**Sodium/calcium exchanger 3 (SLC8A3) in Homo sapiens [P57103]**

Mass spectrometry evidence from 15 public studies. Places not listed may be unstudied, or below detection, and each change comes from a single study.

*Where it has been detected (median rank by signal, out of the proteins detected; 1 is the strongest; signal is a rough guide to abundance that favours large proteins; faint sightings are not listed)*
• blood platelets  #1700 of 4100 (1 study)
• skull  #1800 of 4200 (2 studies, 770 to 2800)
• WM239A cells  #2700 of 7100 (1 study)
• prefrontal cortex  #3000 of 8500 (1 study)
• adipose tissue mast cells  #1900 of 3000 (1 study)
• skull bone marrow  #2300 of 4300 (1 study)
• iPSC-derived dopaminergic neurons  #4500 of 8800 (1 study)
• NCI-H660 cells  #6300 of 9500 (1 study)

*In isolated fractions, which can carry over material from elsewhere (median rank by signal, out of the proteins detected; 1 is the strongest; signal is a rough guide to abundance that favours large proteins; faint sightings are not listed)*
• neuroblastoma xenograft, plasma membrane  #1200 of 4400 (1 study)

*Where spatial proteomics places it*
• plasma membrane  iNeurons

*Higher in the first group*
• 10-week cortical organoids differentiated from human induced pluripotent stem cells vs human induced pluripotent stem cells (UCLiOO017-A-1 line); cortical organoids (BrainPhys medium) vs undifferentiated iPSCs: quantified only in BrainPhys organoid (n=3)
• human KOLF2.1J iPSCs differentiated into neurons in culture; day 14 of neuronal differentiation vs undifferentiated iPSCs: quantified only in day 14 (n=5)
• human KOLF2.1J iPSCs differentiated into neurons in culture; day 21 of neuronal differentiation vs undifferentiated iPSCs: quantified only in day 21 (n=5)
• human KOLF2.1J iPSCs differentiated into neurons in culture; day 28 of neuronal differentiation vs undifferentiated iPSCs: quantified only in day 28 (n=5)
• human NB1 neuroblastoma cells; ALKAL2 with lorlatinib vs ALKAL2 alone, 24 h: 1.8x (n=2)
• chromatin fraction of human U2OS cells; H2O2 (60 min) vs untreated: 1.5x (n=4)

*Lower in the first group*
• human NB1 neuroblastoma cells; ALKAL2 (24 h) vs untreated: 1.5x (n=2)

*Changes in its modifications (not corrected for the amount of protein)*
• S382 and/or S384 phosphorylation (P57103): human SH-SY5Y neuroblastoma cells, serum-starved for 4 h; 1Ins analog (10 nM, 15 min) vs unstimulated: quantified only in 1Ins analog (n=6)